# Homo sapiens MATN3 – Matrilin-3

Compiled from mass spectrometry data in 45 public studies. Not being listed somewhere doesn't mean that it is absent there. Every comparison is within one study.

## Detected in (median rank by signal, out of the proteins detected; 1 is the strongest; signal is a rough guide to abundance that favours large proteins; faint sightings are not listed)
- articular cartilage deep zone; #24 of 99 (1 study)
- articular cartilage; #63 of 630 (3 studies, 27 to 70)
- NP/inner annulus fibrosus; #88 of 990 (1 study)
- nucleus pulposus; #83 of 830 (1 study)
- inner annulus fibrosus; #97 of 970 (1 study)
- articular cartilage middle zone; #55 of 110 (1 study)
- outer annulus fibrosus; #240 of 1500 (1 study)
- midbrain organoids; #560 of 6300 (1 study)
- cartilage; #290 of 620 (1 study)
- feces; #320 of 610 (1 study)
- amniotic fluid; #680 of 1700 (2 studies, 600 to 770)
- intervertebral disc; #880 of 1400 (1 study)
- articular chondrocytes; #2100 of 7200 (1 study)
- cartilage chondrocytes; #1400 of 3100 (1 study)
- VL-17A cells; #3900 of 6100 (1 study)
- Huh7 cells; #4900 of 9000 (4 studies, 4900 to 6800)
- HepG2 cells; #4800 of 8200 (8 studies, middle half 4500 to 5200)

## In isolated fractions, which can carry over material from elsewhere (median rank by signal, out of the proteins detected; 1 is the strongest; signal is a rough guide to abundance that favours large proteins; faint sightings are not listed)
- HepG2 cells, culture medium; #110 of 1100 (1 study)
- Huh7 cells, culture medium; #180 of 1400 (1 study)
- osteochondral explant culture medium, culture medium; #110 of 450 (1 study)
- WI-26 fibroblasts, culture medium; #260 of 2000 (1 study)
- amniotic fluid, depleted of abundant proteins (Homo sapiens with Human cytomegalovirus); #230 of 960 (1 study)
- 1411H cells, culture medium; #240 of 990 (1 study)

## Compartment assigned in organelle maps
- nucleus (UniProt gives secreted); NCI-H2009 cells, NCI-H727 cells

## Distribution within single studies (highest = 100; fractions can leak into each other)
- T47D cells 100, CAL-51 cells 90, MDA-MB-157 cells 73, HCC1419 cells 54, down to SUM149PT cells 45

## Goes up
- 3D culture vs 2D culture [human C3A hepatocellular carcinoma cells]: 3.7× (n=3)
- STM METTL3 inhibitor vs DMSO [secreted proteins in conditioned medium of cultured human cells]: 1.6× (n=4)
- embryoid body differentiation vs undifferentiated stem cells [embryoid bodies differentiated from human HS980 embryonic stem cells vs human HS980 embryonic stem cells]: 2.5× (n=3)
- 10 mM FAC vs untreated [human Huh7 hepatoma cells]: 1.6× (n=4)
- 10 mM FAC with copper vs untreated [human Huh7 hepatoma cells]: 1.8× (n=4)
- day 4 of differentiation vs day 0 iPSCs [human Ff-I01 iPSCs differentiated into hepatocyte-like cells in 2D culture]: 3× (n=2)
- day 7 of differentiation vs day 0 iPSCs [human Ff-I01 iPSCs differentiated into hepatocyte-like cells in 2D culture]: 3× (n=3)
- day 9 of differentiation vs day 0 iPSCs [human Ff-I01 iPSCs differentiated into hepatocyte-like cells in 2D culture]: 2.6× (n=3)
- day 11 of differentiation vs day 0 iPSCs [human Ff-I01 iPSCs differentiated into hepatocyte-like cells in 2D culture]: 2.2× (n=3)
- day 21 of differentiation vs day 0 iPSCs [human Ff-I01 iPSCs differentiated into hepatocyte-like cells in 2D culture]: 2.2× (n=3)
- TGF-β1 (48 h) vs untreated [culture medium of human kidney PDGFRβ+ mesenchymal cells]: 1.7× (n=3)
- TGF-β1 (72 h) vs untreated [culture medium of human kidney PDGFRβ+ mesenchymal cells]: 1.8× (n=3)
- TGF-β1 (96 h) vs untreated [culture medium of human kidney PDGFRβ+ mesenchymal cells]: 1.4× (n=3)
- TGF-β1 vs untreated [conditioned medium of human LX-2 hepatic stellate cell line]: 2.4× (n=4)
- palbociclib (7 days) vs DMSO [serum-free culture medium of human MDA-MB-231 breast cancer cells]: 1.4× (n=3)
- TGFb1 (20 ng/ml, 5 h) vs untreated, both with control siRNA [conditioned medium of immortalized Duchenne muscular dystrophy human myotubes]: quantified only in siCTL + TGFb (n=3)
- HPV8-E7 wild type vs empty vector [culture supernatant of human N/TERT keratinocytes grown on fibronectin]: 3.3× (n=6)

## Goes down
- about 31-33 weeks vs about 26 weeks of gestation [albumin-depleted amniotic fluid from pregnant women]: 1.8× (n=7)
- acetaminophen plus interleukin-6 vs interleukin-6 alone [human HepG2 hepatoma cells]: 2× (n=3)
- diclofenac plus interleukin-6 vs interleukin-6 alone [human HepG2 hepatoma cells]: 2.8× (n=3)
- diclofenac vs DMSO vehicle [human HepG2 hepatoma cells]: 2.2× (n=3)
- narciclasine (24 h) vs DMSO [human HMC3 microglial cells]: 2.9× (n=3)
- Torin2 (24 h) vs DMSO [human HMC3 microglial cells]: 2× (n=3)
- 5 uM alpha-amanitin (24 h) vs DMSO control [secretome (conditioned medium) of human Huh-7 cells]: 2.5× (n=2)
- TGF-β1 vs untreated [human LX-2 hepatic stellate cell line lysates]: 4.3× (n=6)
- 100 mM ethanol for 48 h vs untreated [human VL-17A cells (HepG2 derivative overexpressing alcohol dehydrogenase and CYP2E1)]: 1.6× (n=5)
- GRASP55 knockout vs wild type [secreted proteins in culture medium of human WI-26 fibroblasts]: 2.2× (n=4)

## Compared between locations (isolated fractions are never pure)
- P1 subpopulation vs unfractionated bulk sEVs [Homo sapiens cardiac progenitor cells extracellular vesicles]: 2.4× lower (n=4)